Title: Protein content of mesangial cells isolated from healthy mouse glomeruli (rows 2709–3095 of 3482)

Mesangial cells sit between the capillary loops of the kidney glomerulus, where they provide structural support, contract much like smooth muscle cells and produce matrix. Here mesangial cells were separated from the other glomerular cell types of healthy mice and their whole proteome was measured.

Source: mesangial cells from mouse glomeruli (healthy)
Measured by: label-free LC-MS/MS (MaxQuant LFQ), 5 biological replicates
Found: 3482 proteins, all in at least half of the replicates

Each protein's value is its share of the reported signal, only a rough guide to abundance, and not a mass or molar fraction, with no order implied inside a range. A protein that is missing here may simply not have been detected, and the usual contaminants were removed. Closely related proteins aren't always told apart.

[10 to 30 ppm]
Ablim1 Actin-binding LIM protein 1
Acat2 Acetyl-CoA acetyltransferase, cytosolic
Acp2 Lysosomal acid phosphatase
Agap3 Arf-GAP with GTPase, ANK repeat and PH domain-containing protein 3
Ap1s2 AP-1 complex subunit sigma-2
Ap3m1 AP-3 complex subunit mu-1
Arap1 Arf-GAP with Rho-GAP domain, ANK repeat and PH domain-containing protein 1
Arhgap18 Rho GTPase-activating protein 18
Arhgap26 Rho GTPase-activating protein 26
Arhgap31 Rho GTPase-activating protein 31
Arhgef10l Rho guanine nucleotide exchange factor 10-like protein
Arhgef15 Rho guanine nucleotide exchange factor 15
Arhgef40 Rho guanine nucleotide exchange factor 40
Bcap29 B-cell receptor-associated protein 29
Capn5 Calpain-5
Cars1 Cysteine--tRNA ligase, cytoplasmic
Casp8 Caspase-8
Ccdc134 Coiled-coil domain-containing protein 134
Cep170 Centrosomal protein of 170 kDa
Chpt1 Cholinephosphotransferase 1
Cog3 Conserved oligomeric Golgi complex subunit 3
Cox6b1 Cytochrome c oxidase subunit 6B1
Crnkl1 Crooked neck-like protein 1
Ctdsp1 Carboxy-terminal domain RNA polymerase II polypeptide A small phosphatase 1
Ctps2 CTP synthase 2
Ctr9 RNA polymerase-associated protein CTR9 homolog
Dcaf8 DDB1- and CUL4-associated factor 8
Dmap1 DNA methyltransferase 1-associated protein 1
Dnaja4 DnaJ homolog subfamily A member 4
Fam50a Protein FAM50A
Fdps Farnesyl pyrophosphate synthase
Fip1l1 Pre-mRNA 3'-end-processing factor FIP1
Fndc3b Fibronectin type III domain-containing protein 3B
Fry Protein furry homolog
Gata3 Trans-acting T-cell-specific transcription factor GATA-3
Gmpr GMP reductase 1
Gnl3 Guanine nucleotide-binding protein-like 3
Gpaa1 GPI-anchor transamidase component GPAA1
Gpd1 Glycerol-3-phosphate dehydrogenase [NAD(+)], cytoplasmic
Gtf2b Transcription initiation factor IIB
H2-L H-2 class I histocompatibility antigen, L-D alpha chain
Hao2 2-Hydroxyacid oxidase 2
Hddc3 Guanosine-3',5'-bis(diphosphate) 3'-pyrophosphohydrolase MESH1
Hdhd2 Haloacid dehalogenase-like hydrolase domain-containing protein 2
Hp Haptoglobin
Hspa4l Heat shock 70 kDa protein 4L
Iglon5 IgLON family member 5
Ikbkb Inhibitor of nuclear factor kappa-B kinase subunit beta
Ipo4 Importin-4
Itpkb Kinase
Kpna6 Importin subunit alpha-7
Lactb Serine beta-lactamase-like protein LACTB, mitochondrial
Lama1 Laminin subunit alpha-1
Lrch4 Leucine-rich repeat and calponin homology domain-containing protein 4
Lrp2 Low-density lipoprotein receptor-related protein 2
Lsm12 Protein LSM12
Man2b2 Epididymis-specific alpha-mannosidase
Map4k2 Mitogen-activated protein kinase kinase kinase kinase 2
Mcts1 Malignant T-cell-amplified sequence 1
Mecr Enoyl-[acyl-carrier-protein] reductase, mitochondrial
Men1 Menin
Mettl16 RNA N(6)-adenosine-methyltransferase METTL16
Mfn1 Mitofusin-1
Mgat2 Alpha-1,6-mannosyl-glycoprotein 2-beta-N-acetylglucosaminyltransferase
Mideas Mitotic deacetylase associated SANT domain protein
Morf4l1 Mortality factor 4-like protein 1
Mpc1 Mitochondrial pyruvate carrier 1
Mpdu1 Mannose-P-dolichol utilization defect 1 protein
Mpp1 55 kDa erythrocyte membrane protein
Mrrf Ribosome-recycling factor, mitochondrial
Mtatp6 ATP synthase F(0) complex subunit a
Myo5b Unconventional myosin-Vb
Nebl LIM zinc-binding domain-containing Nebulette
Nit1 Deaminated glutathione amidase
Nlrx1 NLR family member X1
Nras GTPase NRas
Nup188 Nucleoporin NUP188
Pak1ip1 p21-activated protein kinase-interacting protein 1
Palm Paralemmin-1
Pals1 Protein PALS1
Pank4 4'-phosphopantetheine phosphatase
Parp12 Protein mono-ADP-ribosyltransferase PARP12
Pdxdc1 Pyridoxal-dependent decarboxylase domain-containing protein 1
Pea15 Astrocytic phosphoprotein PEA-15
Pelp1 Proline-, glutamic acid- and leucine-rich protein 1
Pgam5 Serine/threonine-protein phosphatase PGAM5, mitochondrial
Pip4p2 Type 2 phosphatidylinositol 4,5-bisphosphate 4-phosphatase
Pitpnc1 Cytoplasmic phosphatidylinositol transfer protein 1
Pld1 Phospholipase D1
Plxnb1 Plexin-B1
Poldip2 Polymerase delta-interacting protein 2
Polr2e DNA-directed RNA polymerases I, II, and III subunit RPABC1
Ppic Peptidyl-prolyl cis-trans isomerase C
Ptrh2 Peptidyl-tRNA hydrolase 2, mitochondrial
Pycr3 Pyrroline-5-carboxylate reductase 3
Rab23 Ras-related protein Rab-23
Rapgef2 Rap guanine nucleotide exchange factor 2
Rbm10 RNA-binding protein 10
Rftn2 Raftlin-2
Rfx1 MHC class II regulatory factor RFX1
Rgs3 Regulator of G-protein signaling 3
Rida 2-iminobutanoate/2-iminopropanoate deaminase
Rimoc1 RAB7A-interacting MON1-CCZ1 complex subunit 1
Rpp30 Ribonuclease P protein subunit p30
Rptor Regulatory-associated protein of mTOR
Rybp RING1 and YY1-binding protein
S100a11 Protein S100-A11
Safb2 Scaffold attachment factor B2
Sdf2l1 Stromal cell-derived factor 2-like protein 1
Seh1l Nucleoporin SEH1
Serpina3g Serine protease inhibitor A3G
Serpina3k Serine protease inhibitor A3K
Sh3bp4 SH3 domain-binding protein 4
Shfl Shiftless antiviral inhibitor of ribosomal frameshifting protein homolog
Shoc2 Leucine-rich repeat protein SHOC-2
Sipa1l2 Signal-induced proliferation-associated 1-like protein 2
Slc25a22 Mitochondrial glutamate carrier 1
Slc30a9 Proton-coupled zinc antiporter SLC30A9, mitochondrial
Slc35b2 Adenosine 3'-phospho 5'-phosphosulfate transporter 1
Smarcc1 SWI/SNF complex subunit SMARCC1
Smndc1 Survival of motor neuron-related-splicing factor 30
Srgap2 SLIT-ROBO Rho GTPase-activating protein 2
Stat6 Signal transducer and transcription activator 6
Stk39 STE20/SPS1-related proline-alanine-rich protein kinase
Syap1 Synapse-associated protein 1
Tapt1 Transmembrane anterior posterior transformation protein 1
Tax1bp3 Tax1-binding protein 3
Terf2ip Telomeric repeat-binding factor 2-interacting protein 1
Tgtp1/Tgtp2 T-cell-specific guanine nucleotide triphosphate-binding protein 1
Tle1/Tle4 Transducin-like enhancer protein 1
Tmcc3 Transmembrane and coiled-coil domain protein 3
Tmem165 Putative divalent cation/proton antiporter TMEM165
Tmem168 Transmembrane protein 168
Tmem245 Transmembrane protein 245
Tmem38b Trimeric intracellular cation channel type B
Tmem63a Mechanosensitive cation channel TMEM63A
Trappc13 Trafficking protein particle complex subunit 13
Ube2k Ubiquitin-conjugating enzyme E2 K
Ube4a Ubiquitin conjugation factor E4 A
Ufc1 Ubiquitin-fold modifier-conjugating enzyme 1
Unc119b Protein unc-119 homolog B
Upf2 Regulator of nonsense transcripts 2
Utp18 U3 small nucleolar RNA-associated protein 18 homolog
Vamp8 Vesicle-associated membrane protein 8
Vps16 Vacuolar protein sorting-associated protein 16 homolog
Vps25 Vacuolar protein-sorting-associated protein 25
Vps4a Vacuolar protein sorting-associated protein 4A
Wapl Wings apart-like protein homolog
Washc4 WASH complex subunit 4
Wdr13 WD repeat-containing protein 13
Wdr18 WD repeat-containing protein 18
Xpo5 Exportin-5
Zc3h11a Zinc finger CCCH domain-containing protein 11A
Zc3h4 Zinc finger CCCH domain-containing protein 4
Zdhhc17 Palmitoyltransferase ZDHHC17
Zmynd8 Zinc finger, MYND-type containing 8

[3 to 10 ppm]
Abcb10 ATP-binding cassette sub-family B member 10, mitochondrial
Acvrl1 Activin receptor type-1-like
Adck1 AarF domain-containing protein kinase 1
Agl Glycogen debranching enzyme
Agpat5 1-acyl-sn-glycerol-3-phosphate acyltransferase epsilon
Aida Axin interactor, dorsalization-associated protein
Anpep Aminopeptidase N
Arap2 Arf-GAP with Rho-GAP domain, ANK repeat and PH domain-containing protein 2
Arfgap2 ADP-ribosylation factor GTPase-activating protein 2
Arfgef1 Brefeldin A-inhibited guanine nucleotide-exchange protein 1
Arl15 ADP-ribosylation factor-like protein 15
Armc1 Armadillo repeat-containing protein 1
Arrb2 Beta-arrestin-2
Atg5 Autophagy protein 5
Atp11a Phospholipid-transporting ATPase IH
Axl Tyrosine-protein kinase receptor UFO
Bag3 BAG family molecular chaperone regulator 3
Baiap2 BAR/IMD domain-containing adapter protein 2
Bak1 Bcl-2 homologous antagonist/killer
Becn1 Beclin-1
Bgn Biglycan
Bod1l Biorientation of chromosomes in cell division protein 1-like 1
Btaf1 B-TFIID TATA-box binding protein associated factor 1
C1qtnf1 Complement C1q tumor necrosis factor-related protein 1
Ca2 Carbonic anhydrase 2
Camsap2 Calmodulin-regulated spectrin-associated protein 2
Ccnk Cyclin-K
Ccz1 Vacuolar fusion protein CCZ1 homolog
Cdk4 Cyclin-dependent kinase 4
Cdv3 Protein CDV3
Cept1 Choline/ethanolaminephosphotransferase 1
Cert1 Ceramide transfer protein
Ces2g Carboxylic ester hydrolase
Chd3 Chromodomain helicase DNA binding protein 3
Clcn7 H(+)/Cl(-) exchange transporter 7
Clec16a Protein CLEC16A
Clptm1l Lipid scramblase CLPTM1L
Cobll1 Cordon-bleu protein-like 1
Cog1 Conserved oligomeric Golgi complex subunit 1
Cog2 Conserved oligomeric Golgi complex subunit 2
Cog4 Conserved oligomeric Golgi complex subunit 4
Cog5 Conserved oligomeric Golgi complex subunit 5
Col4a1 Collagen alpha-1(IV) chain
Commd3 COMM domain-containing protein 3
Cpox Oxygen-dependent coproporphyrinogen-III oxidase, mitochondrial
Creld1 Protein disulfide isomerase Creld1
Crtap Cartilage-associated protein
Csnk1g3 Casein kinase I isoform gamma-3
Cstf1 Cleavage stimulation factor subunit 1
Cyp2d22 Cytochrome P450
Cyth1 Cytohesin-1
Dapk2 Death-associated protein kinase 2
Ddi2 Protein DDI1 homolog 2
Dennd6a Protein DENND6A
Dgkh Diacylglycerol kinase eta
Dhx38 Pre-mRNA-splicing factor ATP-dependent RNA helicase PRP16
Dlc1 Rho GTPase-activating protein 7
Dnajb1 DnaJ homolog subfamily B member 1
Dnajc7 DnaJ homolog subfamily C member 7
Dnm3 Dynamin-3
Dtd1 D-aminoacyl-tRNA deacylase 1
Elmo1 Engulfment and cell motility protein 1
Eno3 Beta-enolase
Ephb4 Ephrin type-B receptor 4
Ephx2 Bifunctional epoxide hydrolase 2
Exosc6 Exosome complex component MTR3
Fabp3 Fatty acid-binding protein, heart
Fads1 Acyl-CoA (8-3)-desaturase
Fen1 Flap endonuclease 1
Fgf1 Fibroblast growth factor 1
Fn1 Fibronectin
Fnta Protein farnesyltransferase/geranylgeranyltransferase type-1 subunit alpha
Frmd6 FERM domain-containing protein 6
Gga1 ADP-ribosylation factor-binding protein GGA1
Gmppa Mannose-1-phosphate guanylyltransferase regulatory subunit alpha
Gnl1 Guanine nucleotide-binding protein-like 1
Gramd4 GRAM domain-containing protein 4
Grk2 Beta-adrenergic receptor kinase 1
Grpel1 GrpE protein homolog 1, mitochondrial
Gss Glutathione synthetase
Gstm5 Glutathione S-transferase Mu 5
Gtf2f1 General transcription factor IIF subunit 1
H2-Eb1 H-2 class II histocompatibility antigen, E-D beta chain
H2aj/H2ac25/H2ac12/… Histone H2A.J
Hbb-b2 Hemoglobin subunit beta-2
Hdac3 Histone deacetylase 3
Hdhd5 Haloacid dehalogenase-like hydrolase domain-containing 5
Heatr5b HEAT repeat-containing protein 5B
Herc4 Probable E3 ubiquitin-protein ligase HERC4
Homer3 Homer protein homolog 3
Hs2st1 Heparan sulfate 2-O-sulfotransferase 1
Ints4 Integrator complex subunit 4
Irf2bpl Probable E3 ubiquitin-protein ligase IRF2BPL
Iscu Iron-sulfur cluster assembly enzyme ISCU
Iws1 Protein IWS1 homolog
Kctd12 BTB/POZ domain-containing protein KCTD12
L3hypdh Trans-L-3-hydroxyproline dehydratase
Las1l Ribosomal biogenesis protein LAS1L
Macrod1 ADP-ribose glycohydrolase MACROD1
Mapk12 Mitogen-activated protein kinase 12
Mapk9 Mitogen-activated protein kinase 9
Mcfd2 Multiple coagulation factor deficiency protein 2 homolog
Micall2 MICAL-like protein 2
Micu2 Calcium uptake protein 2, mitochondrial
Mier1 Mesoderm induction early response protein 1
Mlst8 Target of rapamycin complex subunit LST8
Mme Neprilysin
Mrps27 Small ribosomal subunit protein mS27
Mrps7 Small ribosomal subunit protein uS7m
Mtpn Myotrophin
Nab2 NGFI-A-binding protein 2
Nbas Neuroblastoma amplified sequence
Ndc1 Nucleoporin NDC1
Ndrg2 Protein NDRG2
Necap2 Adaptin ear-binding coat-associated protein 2
Nectin2 Nectin-2
Nelfa Negative elongation factor A
Nf2 Merlin
Nhlrc2 NHL repeat-containing protein 2
Nmnat1 Nicotinamide/nicotinic acid mononucleotide adenylyltransferase 1
Nsdhl Sterol-4-alpha-carboxylate 3-dehydrogenase, decarboxylating
Nt5c2 Cytosolic purine 5'-nucleotidase
Nudcd1 NudC domain-containing protein 1
Nudt2 Bis(5'-nucleosyl)-tetraphosphatase [asymmetrical]
Nudt5 ADP-sugar pyrophosphatase
Nup210 Nuclear pore membrane glycoprotein 210
Otud4 OTU domain-containing protein 4
Oxsm 3-oxoacyl-[acyl-carrier-protein] synthase, mitochondrial
P4ha2 Prolyl 4-hydroxylase subunit alpha-2
Pabpc4 Polyadenylate-binding protein
Pbxip1 Pre-B-cell leukemia transcription factor-interacting protein 1
Pcid2 PCI domain-containing protein 2
Pdcl3 Phosducin-like protein 3
Pelo Protein pelota homolog
Pfkp ATP-dependent 6-phosphofructokinase, platelet type
Pik3c2a Phosphatidylinositol 4-phosphate 3-kinase C2 domain-containing subunit alpha
Plekha5 Pleckstrin homology domain containing, family A member 5
Plekhg1 Pleckstrin homology domain containing, family G (with RhoGef domain) member 1
Plekhh3 Pleckstrin homology domain-containing family H member 3
Plod2 Procollagen-lysine,2-oxoglutarate 5-dioxygenase 2
Pogz Pogo transposable element with ZNF domain
Ppih Peptidyl-prolyl cis-trans isomerase H
Ppm1f Protein phosphatase 1F
Ppp2r5c Serine/threonine-protein phosphatase 2A 56 kDa regulatory subunit gamma isoform
Ppp6r1 Serine/threonine-protein phosphatase 6 regulatory subunit 1
Pqbp1 Polyglutamine-binding protein 1
Prkab1 5'-AMP-activated protein kinase subunit beta-1
Prmt5 Protein arginine N-methyltransferase 5
Prrc2a Protein PRRC2A
Prune1 Exopolyphosphatase PRUNE1
Psmb9 Proteasome subunit beta type-9
Q80X32 UPF0461 protein C5orf24 homolog
Rab9a Ras-related protein Rab-9A
Rad23a UV excision repair protein RAD23 homolog A
Rasa2 Ras GTPase-activating protein 2
Rbms1 RNA-binding motif, single-stranded-interacting protein 1
Rbms2 RNA-binding motif, single-stranded-interacting protein 2
Rgl1 Ral guanine nucleotide dissociation stimulator-like 1
Rin2 Ras and Rab interactor 2
Rin3 Ras and Rab interactor 3
Ripk1 Receptor-interacting serine/threonine-protein kinase 1
Rnf114 E3 ubiquitin-protein ligase RNF114
Rnf2 E3 ubiquitin-protein ligase RING2
Ror1 Inactive tyrosine-protein kinase transmembrane receptor ROR1
Rprd2 Regulation of nuclear pre-mRNA domain-containing protein 2
Rusf1 RUS family member 1
S100a13 Protein S100-A13
S100a6 Protein S100-A6
Sars2 Serine--tRNA ligase, mitochondrial
Scly Selenocysteine lyase
Scpep1 Retinoid-inducible serine carboxypeptidase
Scrn2 Secernin-2
Scyl1 N-terminal kinase-like protein
Sdf4 45 kDa calcium-binding protein
Selenoo Protein adenylyltransferase SelO, mitochondrial
Sfrp2 Secreted frizzled-related protein 2
Sgta Small glutamine-rich tetratricopeptide repeat-containing protein alpha
Slc12a9 Solute carrier family 12 member 9
Slc25a40 Mitochondrial glutathione transporter SLC25A40
Slc25a51 Mitochondrial nicotinamide adenine dinucleotide transporter SLC25A51
Slc35a1 CMP-sialic acid transporter
Slc9a6 Sodium/hydrogen exchanger 6
Smad1 Mothers against decapentaplegic homolog 1
Snrpc U1 small nuclear ribonucleoprotein C
Snta1 Alpha-1-syntrophin
Sp1 Transcription factor Sp1
Spcs2 Signal peptidase complex subunit 2
Sqstm1 Sequestosome-1
Srbd1 S1 RNA-binding domain-containing protein 1
Srpk2 SRSF protein kinase 2
Srsf11 Serine and arginine-rich splicing factor 11
Stam Signal transducing adapter molecule 1
Stau1 Double-stranded RNA-binding protein Staufen homolog 1
Stx16 Syntaxin-16
Stx6 Syntaxin-6
Stxbp2 Syntaxin-binding protein 2
Suds3 Sin3 histone deacetylase corepressor complex component SDS3
Sumo1 Small ubiquitin-related modifier 1
Taf6 Transcription initiation factor TFIID subunit 6
Tbc1d1 TBC1 domain family member 1
Tbcel Tubulin-specific chaperone cofactor E-like protein
Tbx3 T-box transcription factor TBX3
Thoc6 THO complex subunit 6 homolog
Tiprl TIP41-like protein
Tmbim6 Bax inhibitor 1
Tmed5 Transmembrane emp24 domain-containing protein 5
Tmppe Transmembrane protein with metallophosphoesterase domain
Tnpo2 Transportin-2
Toe1 Target of EGR1 protein 1
Tom1 Target of Myb1 membrane trafficking protein
Tomm40l Mitochondrial import receptor subunit TOM40B
Tor1aip2 Torsin-1A-interacting protein 2
Tp53bp1 TP53-binding protein 1
Trappc6b Trafficking protein particle complex subunit 6B
Tspan6 Tetraspanin-6
Tuba4a Tubulin alpha-4A chain
Uba6 Ubiquitin-like modifier-activating enzyme 6
Ubxn7 UBX domain-containing protein 7
Ufsp2 Ufm1-specific protease 2
Uvrag UV radiation resistance-associated protein
Virma Protein virilizer homolog
Vps33a Vacuolar protein sorting-associated protein 33A
Vps53 Vacuolar protein sorting-associated protein 53 homolog
Vps8 Vacuolar protein sorting-associated protein 8 homolog
Wbp2 WW domain-binding protein 2
Wdr26 WD repeat-containing protein 26
Wipf1 WAS/WASL-interacting protein family member 1
Xdh Xanthine dehydrogenase/oxidase
Znf592 Zinc finger protein 592
Znf800 Zinc finger protein 800
Zw10 Centromere/kinetochore protein zw10 homolog